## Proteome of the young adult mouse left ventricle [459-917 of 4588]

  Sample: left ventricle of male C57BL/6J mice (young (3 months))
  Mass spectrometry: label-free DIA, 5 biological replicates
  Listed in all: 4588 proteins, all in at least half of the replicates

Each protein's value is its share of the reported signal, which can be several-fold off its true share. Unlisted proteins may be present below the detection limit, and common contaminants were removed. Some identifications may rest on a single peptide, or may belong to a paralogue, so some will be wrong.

gene_name	description	share (ppm)
Cox6a2	Cytochrome c oxidase subunit 6A2, mitochondrial	160
Tuba8	Tubulin alpha-8 chain	160
Pcmt1	Protein-L-isoaspartate(D-aspartate) O-methyltransferase	160
Pgm5	Phosphoglucomutase-like protein 5	160
Pdpr	Pyruvate dehydrogenase phosphatase regulatory subunit, mitochondrial	160
Ddx3x	ATP-dependent RNA helicase DDX3X	160
Rhoa	Transforming protein RhoA	160
Acot7	Cytosolic acyl coenzyme A thioester hydrolase	160
Snta1	Alpha-1-syntrophin	160
Tmod1	Tropomodulin-1	160
Plin4	Perilipin-4	160
Rps13	Small ribosomal subunit protein uS15	160
Coq5	2-methoxy-6-polyprenyl-1,4-benzoquinol methylase, mitochondrial	160
Nqo2	Ribosyldihydronicotinamide dehydrogenase [quinone]	160
Uba1	Ubiquitin-like modifier-activating enzyme 1	160
Gpd1l	Glycerol-3-phosphate dehydrogenase 1-like protein	160
Cdh2	Cadherin-2	160
Psmb2	Proteasome subunit beta type-2	160
C3	Complement C3	160
Coq6	Ubiquinone biosynthesis monooxygenase COQ6, mitochondrial	160
Paics	Bifunctional phosphoribosylaminoimidazole carboxylase/phosphoribosylaminoimidazole succinocarboxamide synthetase	160
Slmap	Sarcolemmal membrane-associated protein	160
Hsp90aa1	Heat shock protein HSP 90-alpha	160
Otub1	Ubiquitin thioesterase OTUB1	160
Sgca	Alpha-sarcoglycan	160
Ndufc2	NADH dehydrogenase [ubiquinone] 1 subunit C2	160
Hnrnpk	Heterogeneous nuclear ribonucleoprotein K	160
H2az1/H2az2	Histone H2A.Z	150
Idh1	Isocitrate dehydrogenase [NADP] cytoplasmic	150
Tubb5	Tubulin beta-5 chain	150
Maob	Amine oxidase [flavin-containing] B	150
Tcap	Telethonin	150
Sqor	Sulfide:quinone oxidoreductase, mitochondrial	150
Cdc42	Cell division control protein 42 homolog	150
Anp32a	Acidic leucine-rich nuclear phosphoprotein 32 family member A	150
Timm44	Mitochondrial import inner membrane translocase subunit TIM44	150
Ube2d3/Ube2d2/Ube2d2b	Ubiquitin-conjugating enzyme E2 D3	150
Tmem126a	Transmembrane protein 126A	150
Ywhab	14-3-3 protein beta/alpha	150
Lypla1	Acyl-protein thioesterase 1	150
Sgcb	Beta-sarcoglycan	150
Ddx5	Probable ATP-dependent RNA helicase DDX5	150
Rpl23	Large ribosomal subunit protein uL14	150
Rps19	Small ribosomal subunit protein eS19	150
Eif4a2	Eukaryotic initiation factor 4A-II	150
Ank1	Ankyrin-1	150
Itgb1	Integrin beta-1	140
Dmd	Dystrophin	140
Cand2	Cullin-associated NEDD8-dissociated protein 2	140
Lgals1	Galectin-1	140
Ces1d	Carboxylesterase 1D	140
Dnpep	Aspartyl aminopeptidase	140
Rab10	Ras-related protein Rab-10	140
Rab18	Ras-related protein Rab-18	140
Psma6	Proteasome subunit alpha type-6	140
Glod4	Glyoxalase domain-containing protein 4	140
Rps3	Small ribosomal subunit protein uS3	140
Rpl34	Large ribosomal subunit protein eL34	140
Rps16	Small ribosomal subunit protein uS9	140
Slc25a31	ADP/ATP translocase 4	140
Ndufaf3	NADH dehydrogenase [ubiquinone] 1 alpha subcomplex assembly factor 3	140
Glrx3	Glutaredoxin-3	140
Ptgr3	Prostaglandin reductase-3	140
Arl6ip5	PRA1 family protein 3	140
Taldo1	Transaldolase	130
Myl9	Myosin regulatory light polypeptide 9	130
Dpysl2	Dihydropyrimidinase-related protein 2	130
H1-4	Histone H1.4	130
Arpc3	Actin-related protein 2/3 complex subunit 3	130
Nampt	Nicotinamide phosphoribosyltransferase	130
Sspn	Sarcospan	130
Mcee	Methylmalonyl-CoA epimerase, mitochondrial	130
Abcb8	Mitochondrial potassium channel ATP-binding subunit	130
Rpsa	Small ribosomal subunit protein uS2	130
H1-2/H1-3	Histone H1.2	130
Ube2l3	Ubiquitin-conjugating enzyme E2 L3	130
Cct3	T-complex protein 1 subunit gamma	130
Prkar2a	cAMP-dependent protein kinase type II-alpha regulatory subunit	130
Ddt	D-dopachrome decarboxylase	130
Tbca	Tubulin-specific chaperone A	130
Echdc3	Enoyl-CoA hydratase domain-containing protein 3, mitochondrial	130
Ddx39b	Spliceosome RNA helicase Ddx39b	130
Psmb6	Proteasome subunit beta type-6	130
Cct2	T-complex protein 1 subunit beta	130
Cct8	T-complex protein 1 subunit theta	130
Atad1	Outer mitochondrial transmembrane helix translocase	130
Fam210a	Protein FAM210A	130
Camk2d	Calcium/calmodulin-dependent protein kinase type II subunit delta	130
Actr2	Actin-related protein 2	130
Myl12b	Myosin regulatory light chain 12B	130
Stip1	Stress-induced-phosphoprotein 1	130
Tango2	Transport and Golgi organization 2 homolog	130
Taco1	Translational activator of cytochrome c oxidase 1	130
Txlnb	Beta-taxilin	130
Rpl17	Large ribosomal subunit protein uL22	130
Lnpep	Leucyl-cystinyl aminopeptidase	130
Tns1	Tensin-1	130
Rps15a	Small ribosomal subunit protein uS8	130
Rpl21	Large ribosomal subunit protein eL21	130
Pacsin2	Protein kinase C and casein kinase substrate in neurons protein 2	130
Gsn	Gelsolin	130
Ube2m	NEDD8-conjugating enzyme Ubc12	130
Pmpca	Mitochondrial-processing peptidase subunit alpha	130
Gpx3	Glutathione peroxidase 3	130
Gys1	Glycogen [starch] synthase, muscle	130
Nqo1	NAD(P)H dehydrogenase [quinone] 1	120
Atad3a	ATPase family AAA domain-containing protein 3A	120
Lman2	Vesicular integral-membrane protein VIP36	120
Rpl30	Large ribosomal subunit protein eL30	120
Slc8a1	Sodium/calcium exchanger 1	120
Ociad1	OCIA domain-containing protein 1	120
Rps8	Small ribosomal subunit protein eS8	120
Ahcy	Adenosylhomocysteinase	120
Hmgcl	Hydroxymethylglutaryl-CoA lyase, mitochondrial	120
Mtch1	Mitochondrial carrier homolog 1	120
Rps17	Small ribosomal subunit protein eS17	120
Pa2g4	Proliferation-associated protein 2G4	120
Ndufa8	NADH dehydrogenase [ubiquinone] 1 alpha subcomplex subunit 8	120
Fahd2a	Oxaloacetate tautomerase Fahd2a, mitochondrial	120
Pura	Transcriptional activator protein Pur-alpha	120
Iba57	Iron-sulfur cluster assembly factor IBA57, mitochondrial	120
Rab5c	Ras-related protein Rab-5C	120
Gpd1	Glycerol-3-phosphate dehydrogenase [NAD(+)], cytoplasmic	120
Hnrnpab	Heterogeneous nuclear ribonucleoprotein A/B	120
Gfm1	Elongation factor G, mitochondrial	120
Fgb	Fibrinogen beta chain	120
Lims1	LIM and senescent cell antigen-like-containing domain protein 1	120
Hsd17b4	Peroxisomal multifunctional enzyme type 2	120
Gcdh	Glutaryl-CoA dehydrogenase, mitochondrial	120
Ube2n	Ubiquitin-conjugating enzyme E2 N	120
Ctsb	Cathepsin B	120
Rpl15	Large ribosomal subunit protein eL15	120
Uri1	Unconventional prefoldin RPB5 interactor	120
St13	Hsc70-interacting protein	120
Ak3	GTP:AMP phosphotransferase AK3, mitochondrial	120
Csrp3	Cysteine and glycine-rich protein 3	120
Arpc5l	Actin-related protein 2/3 complex subunit 5-like protein	120
C1qbp	Complement component 1 Q subcomponent-binding protein, mitochondrial	120
Nfu1	NFU1 iron-sulfur cluster scaffold homolog, mitochondrial	120
Ighg2b	Immunoglobulin heavy constant gamma 2B	120
Npepps	Puromycin-sensitive aminopeptidase	120
Pgp	Glycerol-3-phosphate phosphatase	120
Myh9	Myosin-9	120
Gnas	Guanine nucleotide-binding protein G(s) subunit alpha isoforms XLas	120
Ndufa2	NADH dehydrogenase [ubiquinone] 1 alpha subcomplex subunit 2	120
Skp1	S-phase kinase-associated protein 1	120
Coa3	Cytochrome c oxidase assembly factor 3 homolog, mitochondrial	120
Rab7a	Ras-related protein Rab-7a	120
Kars1	Lysine--tRNA ligase	120
Nfs1	Cysteine desulfurase	120
Cbr4	3-oxoacyl-[acyl-carrier-protein] reductase	120
Isoc1	Isochorismatase domain-containing protein 1	120
Clic4	Chloride intracellular channel protein 4	120
Pcbp2	Poly(rC)-binding protein 2	120
Gpx1	Glutathione peroxidase 1	120
Psmc4	26S proteasome regulatory subunit 6B	110
Col1a1	Collagen alpha-1(I) chain	110
Snrpe	Small nuclear ribonucleoprotein E	110
Cluh	Clustered mitochondria protein homolog	110
Plpbp	Pyridoxal phosphate homeostasis protein	110
Actr3	Actin-related protein 3	110
Prkar1a	cAMP-dependent protein kinase type I-alpha regulatory subunit	110
Cct7	T-complex protein 1 subunit eta	110
Dcn	Decorin	110
Srsf3	Serine/arginine-rich splicing factor 3	110
Ndufb2	NADH dehydrogenase [ubiquinone] 1 beta subcomplex subunit 2, mitochondrial	110
Slc25a42	Mitochondrial coenzyme A transporter SLC25A42	110
Sgcd	Delta-sarcoglycan	110
Ola1	Obg-like ATPase 1	110
Arhgdia	Rho GDP-dissociation inhibitor 1	110
Apip	Methylthioribulose-1-phosphate dehydratase	110
Pgls	6-phosphogluconolactonase	110
Setd4	SET domain-containing protein 4	110
Eif4e	Eukaryotic translation initiation factor 4E	110
Msra	Mitochondrial peptide methionine sulfoxide reductase	110
Hspb8	Heat shock protein beta-8	110
Cmbl	Carboxymethylenebutenolidase homolog	110
Rab21	Ras-related protein Rab-21	110
Gstp1/Gstp2	Glutathione S-transferase P 1	110
Usp5	Ubiquitin carboxyl-terminal hydrolase 5	110
Art3	Ecto-ADP-ribosyltransferase 3	110
Arpc4	Actin-related protein 2/3 complex subunit 4	110
Hspa12b	Heat shock 70 kDa protein 12B	110
Syncrip	Heterogeneous nuclear ribonucleoprotein Q	110
Mtx1	Metaxin-1	110
Nedd8	Ubiquitin-like protein NEDD8	110
Dync1h1	Cytoplasmic dynein 1 heavy chain 1	110
Dhdh	Trans-1,2-dihydrobenzene-1,2-diol dehydrogenase	100
Serpinb6	Serpin B6	100
Cisd3	CDGSH iron-sulfur domain-containing protein 3, mitochondrial	100
Jph2	Junctophilin-2	100
Bzw2	eIF5-mimic protein 1	100
Adsl	Adenylosuccinate lyase	100
Myo1c	Unconventional myosin-Ic	100
Mylk3	Myosin light chain kinase 3	100
Col1a2	Collagen alpha-2(I) chain	100
Timm10	Mitochondrial import inner membrane translocase subunit Tim10	100
Srsf1	Serine/arginine-rich splicing factor 1	100
Gstz1	Maleylacetoacetate isomerase	100
Myh7	Myosin-7	100
Ghitm	Growth hormone-inducible transmembrane protein	100
Cat	Catalase	100
Fbp2	Fructose-1,6-bisphosphatase isozyme 2	100
Cmpk1	UMP-CMP kinase	100
Dglucy	D-glutamate cyclase, mitochondrial	100
Rps25	Small ribosomal subunit protein eS25	100
Map3k20	Mitogen-activated protein kinase kinase kinase 20	100
Ndufaf4	NADH dehydrogenase [ubiquinone] 1 alpha subcomplex assembly factor 4	100
Hnrnpa1	Heterogeneous nuclear ribonucleoprotein A1	100
Rtcb	RNA-splicing ligase RtcB homolog	100
Q8VE95	UPF0598 protein C8orf82 homolog	99
Capns1	Calpain small subunit 1	99
Vps35	Vacuolar protein sorting-associated protein 35	99
Surf4	Surfeit locus protein 4	98
Rtn4ip1	NAD(P)H oxidoreductase RTN4IP1, mitochondrial	98
Vapb	Vesicle-associated membrane protein-associated protein B	97
Fxyd1	Phospholemman	97
Myadm	Myeloid-associated differentiation marker	97
Nt5c3a	Cytosolic 5'-nucleotidase 3A	96
Timm9	Mitochondrial import inner membrane translocase subunit Tim9	96
Hp1bp3	Heterochromatin protein 1-binding protein 3	96
Pc	Pyruvate carboxylase, mitochondrial	96
Lap3	Cytosol aminopeptidase	96
Cdh13	Cadherin-13	96
Gnb1	Guanine nucleotide-binding protein G(I)/G(S)/G(T) subunit beta-1	96
Lum	Lumican	95
Rab1a	Ras-related protein Rab-1A	95
Cyb5r3	NADH-cytochrome b5 reductase 3	95
Pitrm1	Presequence protease, mitochondrial	95
P4hb	Protein disulfide-isomerase	95
Ppid	Peptidyl-prolyl cis-trans isomerase D	95
Slc4a1	Band 3 anion transport protein	94
Psmb7	Proteasome subunit beta type-7	94
Unc45b	Protein unc-45 homolog B	94
Echdc2	Enoyl-CoA hydratase domain-containing protein 2, mitochondrial	94
Tcp1	T-complex protein 1 subunit alpha	94
Klhl41	Kelch-like protein 41	94
Gstm5	Glutathione S-transferase Mu 5	94
Kng1	Kininogen-1	94
Gpt	Alanine aminotransferase 1	93
Bgn	Biglycan	93
Fkbp4	Peptidyl-prolyl cis-trans isomerase FKBP4	93
Rtn2	Reticulon-2	92
Ndufs6	NADH dehydrogenase [ubiquinone] iron-sulfur protein 6, mitochondrial	92
Impa1	Inositol monophosphatase 1	92
Naxd	ATP-dependent (S)-NAD(P)H-hydrate dehydratase	92
Agpat3	1-acyl-sn-glycerol-3-phosphate acyltransferase gamma	91
Ndufaf7	Protein arginine methyltransferase NDUFAF7, mitochondrial	91
Apoa4	Apolipoprotein A-IV	91
Alad	Delta-aminolevulinic acid dehydratase	91
Ndufb6	NADH dehydrogenase [ubiquinone] 1 beta subcomplex subunit 6	90
Nit2	Omega-amidase NIT2	90
Nmnat3	Nicotinamide/nicotinic acid mononucleotide adenylyltransferase 3	90
Ncl	Nucleolin	89
Tfam	Transcription factor A, mitochondrial	89
Shmt2	Serine hydroxymethyltransferase, mitochondrial	89
Tln1	Talin-1	89
Eif2s1	Eukaryotic translation initiation factor 2 subunit 1	89
Smyd1	Histone-lysine N-methyltransferase Smyd1	89
Itga7	Integrin alpha-7	89
Arl8b	ADP-ribosylation factor-like protein 8B	89
Rpl8	Large ribosomal subunit protein uL2	88
Nme1	Nucleoside diphosphate kinase A	88
Acp1	Low molecular weight phosphotyrosine protein phosphatase	88
Hibadh	3-hydroxyisobutyrate dehydrogenase, mitochondrial	88
Gart	Trifunctional purine biosynthetic protein adenosine-3	88
Acox1	Peroxisomal acyl-coenzyme A oxidase 1	87
Eml2	Echinoderm microtubule-associated protein-like 2	87
Isca2	Iron-sulfur cluster assembly 2 homolog, mitochondrial	87
Ppp1cb	Serine/threonine-protein phosphatase PP1-beta catalytic subunit	87
Tpm4	Tropomyosin alpha-4 chain	87
Atic	Bifunctional purine biosynthesis protein ATIC	86
Rps20	Small ribosomal subunit protein uS10	86
Tln2	Talin-2	86
Acsl6	Long-chain-fatty-acid--CoA ligase 6	86
Arpc2	Actin-related protein 2/3 complex subunit 2	86
Pmpcb	Mitochondrial-processing peptidase subunit beta	86
Cct6a	T-complex protein 1 subunit zeta	86
Dhrs11	Dehydrogenase/reductase SDR family member 11	86
Fxn	Frataxin, mitochondrial	86
Anxa7	Annexin A7	85
Rpl39	Large ribosomal subunit protein eL39	85
Bcl2l13	Bcl-2-like protein 13	85
Fundc2	FUN14 domain-containing protein 2	85
Rps27	Small ribosomal subunit protein eS27	85
Timm50	Mitochondrial import inner membrane translocase subunit TIM50	85
Ppa1	Inorganic pyrophosphatase	85
Mtco1	Cytochrome c oxidase subunit 1	85
Myh11	Myosin-11	85
Rras	Ras-related protein R-Ras	85
Txnl1	Thioredoxin-like protein 1	84
Uqcrh	Cytochrome b-c1 complex subunit 6, mitochondrial	84
Gnai2	Guanine nucleotide-binding protein G(i) subunit alpha-2	83
Ppif	Peptidyl-prolyl cis-trans isomerase F, mitochondrial	82
Hnrnpu	Heterogeneous nuclear ribonucleoprotein U	82
Nutf2	Nuclear transport factor 2	82
Wars1	Tryptophan--tRNA ligase, cytoplasmic	82
Cdc37	Hsp90 co-chaperone Cdc37	82
Cox5a	Cytochrome c oxidase subunit 5A, mitochondrial	82
Dpep1	Dipeptidase 1	82
Ighg1	Ig gamma-1 chain C region secreted form	81
Psmd7	26S proteasome non-ATPase regulatory subunit 7	81
Adhfe1	Hydroxyacid-oxoacid transhydrogenase, mitochondrial	81
Get3	ATPase GET3	81
Psma4	Proteasome subunit alpha type-4	81
Kyat1	Kynurenine--oxoglutarate transaminase 1	80
Acad11	Acyl-CoA dehydrogenase family member 11	80
Rbpms	RNA-binding protein with multiple splicing	80
Psmd11	26S proteasome non-ATPase regulatory subunit 11	80
Ppp1r12b	Protein phosphatase 1 regulatory subunit 12B	80
Hccs	Holocytochrome c-type synthase	80
Tmed10	Transmembrane emp24 domain-containing protein 10	80
Rab5a	Ras-related protein Rab-5A	80
Rab14	Ras-related protein Rab-14	80
Gmpr	GMP reductase 1	79
Hras	GTPase HRas	79
Cavin4	Caveolae-associated protein 4	79
Mgll	Monoglyceride lipase	79
Txndc17	Thioredoxin domain-containing protein 17	79
Eif3k	Eukaryotic translation initiation factor 3 subunit K	79
Rdx	Radixin	79
Gsr	Glutathione reductase, mitochondrial	78
Kpnb1	Importin subunit beta-1	78
Dnaja2	DnaJ homolog subfamily A member 2	78
Eif3c	Eukaryotic translation initiation factor 3 subunit C	78
Tsfm	Elongation factor Ts, mitochondrial	78
L2hgdh	L-2-hydroxyglutarate dehydrogenase, mitochondrial	77
Ppp1r7	Protein phosphatase 1 regulatory subunit 7	77
Mrpl28	Large ribosomal subunit protein bL28m	77
Timm8b	Mitochondrial import inner membrane translocase subunit Tim8 B	76
Psmd1	26S proteasome non-ATPase regulatory subunit 1	76
Dmac2l	ATP synthase subunit s, mitochondrial	76
Akr7a2	Aflatoxin B1 aldehyde reductase member 2	76
Psmd13	26S proteasome non-ATPase regulatory subunit 13	76
Hnrnpd	Heterogeneous nuclear ribonucleoprotein D0	76
Ide	Insulin-degrading enzyme	75
Acp6	Lysophosphatidic acid phosphatase type 6	75
Ptges2	Prostaglandin E synthase 2	75
Pxmp2	Peroxisomal membrane protein 2	75
Bcam	Basal cell adhesion molecule	75
Sri	Sorcin	75
Lta4h	Leukotriene A-4 hydrolase	75
Cct4	T-complex protein 1 subunit delta	75
Ppp2r2a	Serine/threonine-protein phosphatase 2A 55 kDa regulatory subunit B alpha isoform	74
Fitm1	Fat storage-inducing transmembrane protein 1	74
Asrgl1	Isoaspartyl peptidase/L-asparaginase	74
Bag2	BAG family molecular chaperone regulator 2	74
Pfkfb2	6-phosphofructo-2-kinase/fructose-2,6-bisphosphatase 2	74
Ralb	Ras-related protein Ral-B	74
Psma5	Proteasome subunit alpha type-5	74
Calu	Calumenin	73
Sod1	Superoxide dismutase [Cu-Zn]	73
Cndp2	Cytosolic non-specific dipeptidase	73
Rtn4	Reticulon-4	73
Bphl	Serine hydrolase BPHL	73
Psma3	Proteasome subunit alpha type-3	73
Rps10	Small ribosomal subunit protein eS10	73
Cbr1	Carbonyl reductase [NADPH] 1	73
Flot1	Flotillin-1	73
Fabp5	Fatty acid-binding protein 5	73
Tomm70	Mitochondrial import receptor subunit TOM70	73
Acyp1	Acylphosphatase-1	72
Kif5b	Kinesin-1 heavy chain	72
Lmod2	Leiomodin-2	72
Rpl3l	Large ribosomal subunit protein uL3-like	72
Slc27a1	Long-chain fatty acid transport protein 1	72
Pdlim1	PDZ and LIM domain protein 1	71
Hnrnph2	Heterogeneous nuclear ribonucleoprotein H2	71
Actr1b	Beta-centractin	71
Mfn1	Mitofusin-1	71
Pm20d2	Xaa-Arg dipeptidase	71
Ahsa1	Activator of 90 kDa heat shock protein ATPase homolog 1	71
Speg	Striated muscle-specific serine/threonine-protein kinase	71
Lmnb1	Lamin-B1	71
Rab2a	Ras-related protein Rab-2A	70
Etf1	Eukaryotic peptide chain release factor subunit 1	70
Tmpo	Lamina-associated polypeptide 2, isoforms beta/delta/epsilon/gamma	70
Slc12a7	Solute carrier family 12 member 7	70
Eml1	Echinoderm microtubule-associated protein-like 1	69
Gdi1	Rab GDP dissociation inhibitor alpha	69
Psme2	Proteasome activator complex subunit 2	69
Tagln	Transgelin	69
Gk	Glycerol kinase	69
Serhl	Serine hydrolase-like protein	69
Anxa11	Annexin A11	68
Lman1	Protein ERGIC-53	68
Usp14	Ubiquitin carboxyl-terminal hydrolase 14	68
Capn2	Calpain-2 catalytic subunit	68
Timm21	Mitochondrial import inner membrane translocase subunit Tim21	68
Ank2	Ankyrin-2	68
Bckdk	Branched-chain alpha-ketoacid dehydrogenase kinase	68
Dnaja4	DnaJ homolog subfamily A member 4	68
Tmlhe	Trimethyllysine dioxygenase, mitochondrial	68
Acot9	Acyl-coenzyme A thioesterase 9, mitochondrial	68
Pdia6	Protein disulfide-isomerase A6	67
Rabggta	Geranylgeranyl transferase type-2 subunit alpha	67
Hnrnpl	Heterogeneous nuclear ribonucleoprotein L	67
Me1	NADP-dependent malic enzyme	67
Ap2b1	AP-2 complex subunit beta	67
Abcd3	ATP-binding cassette sub-family D member 3	67
Dtna	Dystrobrevin alpha	67
Macroh2a1	Core histone macro-H2A.1	67
Fdx1	Adrenodoxin, mitochondrial	67
Dars1	Aspartate--tRNA ligase, cytoplasmic	67
Tecrl	Trans-2,3-enoyl-CoA reductase-like	67
Tmed9	Transmembrane emp24 domain-containing protein 9	67
Phyhip	Phytanoyl-CoA hydroxylase-interacting protein	66
Rars1	Arginine--tRNA ligase, cytoplasmic	66
Dnajc19	Mitochondrial import inner membrane translocase subunit TIM14	66
Fxr2	RNA-binding protein FXR2	66
Timm8a1	Mitochondrial import inner membrane translocase subunit Tim8 A	66
Glul	Glutamine synthetase	66
Ppp3ca	Protein phosphatase 3 catalytic subunit alpha	66
Oxsm	3-oxoacyl-[acyl-carrier-protein] synthase, mitochondrial	66
Cops4	COP9 signalosome complex subunit 4	66
Hnrnpm	Heterogeneous nuclear ribonucleoprotein M	66
Rhot1	Mitochondrial Rho GTPase 1	65
Mtfr1l	Mitochondrial fission regulator 1-like	65
Nsfl1c	NSFL1 cofactor p47	65
Adk	Adenosine kinase	65
Cse1l	Exportin-2	65
Psmc6	26S proteasome regulatory subunit 10B	65
Ptpn11	Tyrosine-protein phosphatase non-receptor type 11	65
Psmc5	26S proteasome regulatory subunit 8	65
Mpst	3-mercaptopyruvate sulfurtransferase	65
Cab39	Calcium-binding protein 39	65
Tst	Thiosulfate sulfurtransferase	65
Rmdn1	Regulator of microtubule dynamics protein 1	65
Mug1	Murinoglobulin-1	65
Lamp1	Lysosome-associated membrane glycoprotein 1	65
Slirp	SRA stem-loop-interacting RNA-binding protein, mitochondrial	65
Ywhaq	14-3-3 protein theta	64
Coa7	Cytochrome c oxidase assembly factor 7	64
Fkbp2	Peptidyl-prolyl cis-trans isomerase FKBP2	64
Acaa1a	3-ketoacyl-CoA thiolase A, peroxisomal	64
Gbe1	1,4-alpha-glucan-branching enzyme	64
Abce1	ATP-binding cassette sub-family E member 1	64
F13a1	Coagulation factor XIII A chain	64
Mtnd5	NADH-ubiquinone oxidoreductase chain 5	63
Ctnna3	Catenin alpha-3	63
Mapre3	Microtubule-associated protein RP/EB family member 3	63
Dhodh	Dihydroorotate dehydrogenase (quinone), mitochondrial	63
Pacsin3	Protein kinase C and casein kinase II substrate protein 3	63
Mtap	S-methyl-5'-thioadenosine phosphorylase	63
Slc25a22	Mitochondrial glutamate carrier 1	63
Fgg	Fibrinogen gamma chain	63
Psmd12	26S proteasome non-ATPase regulatory subunit 12	63
Cygb	Cytoglobin	62
Asph	Aspartyl/asparaginyl beta-hydroxylase	62
Anxa4	Annexin A4	62
Etfrf1	Electron transfer flavoprotein regulatory factor 1	62
Ppa2	Inorganic pyrophosphatase 2, mitochondrial	62
Dbi	Acyl-CoA-binding protein	62
Gja1	Gap junction alpha-1 protein	62
Mrps23	Small ribosomal subunit protein mS23	62
Serpinh1	Serpin H1	62
Coq10b	Coenzyme Q-binding protein COQ10 homolog B, mitochondrial	62
Camk1	Calcium/calmodulin-dependent protein kinase type 1	62
Acacb	Acetyl-CoA carboxylase 2	62